## Human neuroepithelial stem cells after 30 days of differentiation compared with undifferentiated cells [1-232 of 1163]

Neuroepithelial stem cells from human developing neocortex were differentiated toward cortical neurons for 30 days and compared with the undifferentiated stem cells. The study asks when the shift from glycolysis to mitochondrial oxidative metabolism happens during this transition.

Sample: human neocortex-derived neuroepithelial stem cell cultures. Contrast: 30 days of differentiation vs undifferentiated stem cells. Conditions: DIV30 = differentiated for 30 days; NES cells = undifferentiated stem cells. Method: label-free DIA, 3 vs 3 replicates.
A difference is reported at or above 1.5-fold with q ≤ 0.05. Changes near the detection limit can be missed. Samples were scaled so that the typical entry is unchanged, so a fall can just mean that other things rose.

Of 3153 proteins compared, 598 were higher and 565 lower in “DIV30” than in “NES cells”.

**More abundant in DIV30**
- CAPS	220-fold, 3/3 agree
- TPPP3	110-fold, 3/3 agree
- NCALD	70-fold, 3/3 agree
- NDRG2	67-fold, 3/3 agree
- GDPD1	64-fold, 3/3 agree
- HKDC1	55-fold, 3/3 agree
- TMEM231	52-fold, 3/3 agree
- MAOB	45-fold, 3/3 agree
- GPM6A	41-fold, 3/3 agree
- TPPP	40-fold, 3/3 agree
- CBR4	40-fold, 3/3 agree
- NADK2	38-fold, 3/3 agree
- CRISPLD1	36-fold, 3/3 agree
- PI15	34-fold, 3/3 agree
- ATP1A2	33-fold, 3/3 agree
- MPC2	28-fold, 3/3 agree
- SPATA18	25-fold, 3/3 agree
- NBEA	24-fold, 3/3 agree
- GALC	23-fold, 3/3 agree
- BBS7	23-fold, 3/3 agree
- MIPEP	22-fold, 3/3 agree
- ALDH5A1	22-fold, 3/3 agree
- MAOA	21-fold, 3/3 agree
- MATN2	20-fold, 3/3 agree
- CLU	19-fold, 3/3 agree
- LAMP2	18-fold, 3/3 agree
- GALNS	18-fold, 3/3 agree
- TAGLN3	16-fold, 3/3 agree
- RTN1	16-fold, 3/3 agree
- IFT122	15-fold, 3/3 agree
- B3GLCT	14-fold, 3/3 agree
- STX2	13-fold, 3/3 agree
- HSD17B8	13-fold, 3/3 agree
- MAPT	13-fold, 3/3 agree
- SIAE	13-fold, 3/3 agree
- STK33	12-fold, 3/3 agree
- NAXE	12-fold, 3/3 agree
- NOVA2	12-fold, 3/3 agree
- ACSS1	12-fold, 3/3 agree
- IFT140	12-fold, 3/3 agree
- VAT1L	12-fold, 3/3 agree
- GFAP	12-fold, 3/3 agree
- ITGA2	12-fold, 3/3 agree
- NAGLU	12-fold, 3/3 agree
- IFT172	12-fold, 3/3 agree
- SNTB1	11-fold, 3/3 agree
- TMCC1	11-fold, 3/3 agree
- FDXR	11-fold, 3/3 agree
- AGA	11-fold, 3/3 agree
- IFT88	11-fold, 3/3 agree
- PITPNM1	11-fold, 3/3 agree
- PLXNB1	10-fold, 3/3 agree
- WDR35	10-fold, 3/3 agree
- PTPRA	10-fold, 3/3 agree
- CPQ	9.9-fold, 3/3 agree
- RNASET2	9.7-fold, 3/3 agree
- WDR54	9.5-fold, 3/3 agree
- DMXL2	9.5-fold, 3/3 agree
- HDGFL3	9.4-fold, 3/3 agree
- D2HGDH	9.4-fold, 3/3 agree
- ACADS	9.3-fold, 3/3 agree
- GMPR	8.7-fold, 3/3 agree
- BBS2	8.5-fold, 3/3 agree
- AMDHD2	8.2-fold, 3/3 agree
- JAM2	8.1-fold, 3/3 agree
- ALDH9A1	8.1-fold, 3/3 agree
- PDS5B	8-fold, 3/3 agree
- CRYL1	7.9-fold, 3/3 agree
- HIBCH	7.8-fold, 3/3 agree
- CNRIP1	7.7-fold, 3/3 agree
- DPCD	7.5-fold, 3/3 agree
- TMEM47	7.4-fold, 3/3 agree
- DPP7	7.4-fold, 3/3 agree
- SORCS2	7.3-fold, 3/3 agree
- PTGR2	7.1-fold, 3/3 agree
- HPCAL1	7-fold, 3/3 agree
- PYCR3	7-fold, 3/3 agree
- MECP2	7-fold, 3/3 agree
- TMEM65	6.9-fold, 3/3 agree
- ABHD10	6.7-fold, 3/3 agree
- FBXW9	6.7-fold, 3/3 agree
- ARSA	6.7-fold, 3/3 agree
- SLC44A1	6.7-fold, 3/3 agree
- GNAO1	6.6-fold, 3/3 agree
- TCTN1	6.6-fold, 3/3 agree
- ABAT	6.5-fold, 3/3 agree
- NIPSNAP3A	6.5-fold, 3/3 agree
- PPOX	6.5-fold, 3/3 agree
- DIDO1	6.1-fold, 3/3 agree
- DPYSL5	6-fold, 3/3 agree
- APPL2	6-fold, 3/3 agree
- FARP1	6-fold, 3/3 agree
- RIDA	5.9-fold, 3/3 agree
- DTNA	5.8-fold, 3/3 agree
- HSPA2	5.8-fold, 3/3 agree
- SRGAP3	5.8-fold, 3/3 agree
- DTNB	5.8-fold, 3/3 agree
- SDR39U1	5.8-fold, 3/3 agree
- DCLK1	5.7-fold, 3/3 agree
- WLS	5.6-fold, 3/3 agree
- MMAB	5.5-fold, 2/2 agree
- DGLUCY	5.5-fold, 3/3 agree
- MCTS2	5.5-fold, 3/3 agree
- ACSF3	5.5-fold, 3/3 agree
- SGSH	5.3-fold, 3/3 agree
- IDH2	5.2-fold, 3/3 agree
- RHOT1	5.2-fold, 3/3 agree
- NIN	5.2-fold, 3/3 agree
- RABL2B	5.2-fold, 3/3 agree
- CPT2	5.1-fold, 3/3 agree
- CPNE2	5.1-fold, 3/3 agree
- NIPSNAP2	5.1-fold, 3/3 agree
- MCCC1	5-fold, 3/3 agree
- ATP1B2	4.9-fold, 3/3 agree
- NUBPL	4.9-fold, 3/3 agree
- DCLK2	4.9-fold, 3/3 agree

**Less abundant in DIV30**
- COL11A1	23-fold, 3/3 agree
- EPHB3	19-fold, 3/3 agree
- CALD1	16-fold, 3/3 agree
- PDLIM7	16-fold, 3/3 agree
- MCM6	14-fold, 3/3 agree
- CCN2	13-fold, 3/3 agree
- LRRFIP1	12-fold, 3/3 agree
- COL14A1	12-fold, 3/3 agree
- SCD	11-fold, 3/3 agree
- ZYX	11-fold, 3/3 agree
- LPCAT2	11-fold, 3/3 agree
- SMC4	10-fold, 3/3 agree
- MCAM	10-fold, 3/3 agree
- AKAP12	10-fold, 3/3 agree
- MCM5	9.9-fold, 3/3 agree
- EPHA2	9.8-fold, 3/3 agree
- FDFT1	9.6-fold, 3/3 agree
- LAMA5	9-fold, 3/3 agree
- LPP	8.8-fold, 3/3 agree
- BCAM	8.6-fold, 3/3 agree
- LMOD1	8.6-fold, 3/3 agree
- LGALS3	8.5-fold, 3/3 agree
- TPM1	8.4-fold, 3/3 agree
- ARHGAP29	8.3-fold, 3/3 agree
- PFKP	8.1-fold, 3/3 agree
- VCL	7.9-fold, 3/3 agree
- RRM1	7.7-fold, 3/3 agree
- P3H4	7.6-fold, 3/3 agree
- VLDLR	7.6-fold, 3/3 agree
- ACLY	7.6-fold, 3/3 agree
- AHNAK2	7.5-fold, 3/3 agree
- FASN	7.4-fold, 3/3 agree
- MCM4	7-fold, 3/3 agree
- PALLD	7-fold, 3/3 agree
- TPM4	6.4-fold, 3/3 agree
- STXBP6	6.4-fold, 2/2 agree
- GMDS	6.3-fold, 3/3 agree
- EHD4	6.2-fold, 3/3 agree
- ACAT2	6.2-fold, 3/3 agree
- FEN1	6.2-fold, 3/3 agree
- AP3M2	6.1-fold, 3/3 agree
- NUDT4	6.1-fold, 3/3 agree
- MCM3	6.1-fold, 3/3 agree
- CSRP1	6-fold, 3/3 agree
- RRBP1	6-fold, 3/3 agree
- PMM2	5.9-fold, 3/3 agree
- OCIAD2	5.9-fold, 3/3 agree
- COL4A1	5.9-fold, 3/3 agree
- TES	5.8-fold, 3/3 agree
- MCM2	5.8-fold, 3/3 agree
- CDK6	5.7-fold, 3/3 agree
- ITGA3	5.7-fold, 3/3 agree
- PDCL3	5.6-fold, 3/3 agree
- DYNC2H1	5.5-fold, 3/3 agree
- CLIC4	5.4-fold, 3/3 agree
- UAP1	5.3-fold, 3/3 agree
- COL4A2	5.3-fold, 3/3 agree
- HMGCS1	5.3-fold, 3/3 agree
- LDHA	5.2-fold, 3/3 agree
- MCM7	5.2-fold, 3/3 agree
- DNAJC9	5.1-fold, 3/3 agree
- ACSL4	5.1-fold, 3/3 agree
- S100A13	5.1-fold, 3/3 agree
- FNDC3B	5-fold, 3/3 agree
- MYH9	5-fold, 3/3 agree
- DHCR24	5-fold, 3/3 agree
- SH3BP4	5-fold, 3/3 agree
- ACTN1	4.9-fold, 3/3 agree
- CDK2	4.9-fold, 3/3 agree
- CAP2	4.8-fold, 3/3 agree
- FDPS	4.8-fold, 3/3 agree
- IDI1	4.7-fold, 3/3 agree
- LGALS1	4.6-fold, 3/3 agree
- RTN4	4.6-fold, 3/3 agree
- ARPC1B	4.6-fold, 3/3 agree
- SBF1	4.6-fold, 3/3 agree
- HPRT1	4.5-fold, 3/3 agree
- DHCR7	4.4-fold, 3/3 agree
- OLFML2A	4.4-fold, 3/3 agree
- TBCA	4.4-fold, 3/3 agree
- P4HA2	4.4-fold, 3/3 agree
- LNPEP	4.4-fold, 3/3 agree
- FABP5	4.4-fold, 3/3 agree
- PM20D2	4.3-fold, 3/3 agree
- MYL12A	4.2-fold, 3/3 agree
- CTPS1	4.2-fold, 3/3 agree
- MYO9B	4.2-fold, 3/3 agree
- MMP14	4.2-fold, 3/3 agree
- HSPB1	4.2-fold, 3/3 agree
- SMS	4.1-fold, 3/3 agree
- SYNGR2	4.1-fold, 3/3 agree
- MAPKAPK2	4.1-fold, 3/3 agree
- LAMB1	4.1-fold, 3/3 agree
- CD151	4-fold, 3/3 agree
- MYL6	4-fold, 3/3 agree
- CRTAP	3.9-fold, 3/3 agree
- PUM3	3.9-fold, 3/3 agree
- IGFBP2	3.9-fold, 3/3 agree
- KIF5B	3.9-fold, 3/3 agree
- CDK1	3.8-fold, 3/3 agree
- TLN2	3.7-fold, 3/3 agree
- MYL6B	3.7-fold, 3/3 agree
- NUDT4B	3.7-fold, 3/3 agree
- PCNA	3.6-fold, 3/3 agree
- TMUB1	3.6-fold, 3/3 agree
- EEF1A2	3.6-fold, 3/3 agree
- CIAPIN1	3.6-fold, 3/3 agree
- UNC45A	3.6-fold, 3/3 agree
- G6PD	3.6-fold, 3/3 agree
- CTSZ	3.6-fold, 3/3 agree
- NME2	3.6-fold, 3/3 agree
- GNE	3.6-fold, 3/3 agree
- MAD2L1	3.6-fold, 3/3 agree
- PPP1R12A	3.5-fold, 3/3 agree
- COL6A2	3.5-fold, 3/3 agree
- IGF2R	3.5-fold, 3/3 agree

Several of the largest increases are astrocytic proteins, including NDRG2, ATP1A2, MAOB and clusterin, so the differentiated cultures contain glia as well as neurons. The mitochondrial pyruvate carrier MPC2 and NADK2 also rise. On the falling side are DNA replication and cell-division proteins (MCM5, MCM6, SMC4, RRM1) and a group of actin and adhesion proteins such as caldesmon, zyxin, vinculin and tropomyosin 1.